Caenorhabditis elegans cah-3 (Putative carbonic anhydrase 3)

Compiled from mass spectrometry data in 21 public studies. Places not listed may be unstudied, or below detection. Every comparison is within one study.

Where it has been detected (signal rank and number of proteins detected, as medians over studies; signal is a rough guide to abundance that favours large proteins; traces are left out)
intestine  #580 of 2100 (1 study)
dauer larva  #920 of 3100 (1 study)
gravid adult  #1200 of 3400 (1 study)
whole body  #1500 of 5100 (7 studies, 640 to 3000)
whole animal  #1500 of 4700 (4 studies, 1400 to 3500)
whole organism  #1500 of 4500 (5 studies, 890 to 3600)
L4 larva  #1900 of 6000 (1 study)
young adult  #1800 of 5400 (1 study)
larva  #1600 of 3300 (1 study)
gonad  #1700 of 2500 (1 study)

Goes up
adult day 10 vs adult day 1 — single whole adult Caenorhabditis elegans worms — 1.9× (n=10)
adult day 5 vs adult day 1 — single whole adult Caenorhabditis elegans worms — 2.4× (n=11)
adult day 12 vs adult day 2, both control RNAi — whole adult Caenorhabditis elegans worms fed E. coli HT115 — 1.6× (n=5)

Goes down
ncl-1 RNAi vs control RNAi at adult day 6 — whole adult Caenorhabditis elegans worms fed E. coli HT115 — 1.9× (n=5)

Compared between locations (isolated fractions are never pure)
gonad vs intestine, single-worm tissue — Caenorhabditis elegans — 8.5× lower (n=6)
gonad vs intestine, tissue pooled from five worms — Caenorhabditis elegans — 18× lower (n=4)
gonad vs intestine — Caenorhabditis elegans — quantified only in intestine (n=3)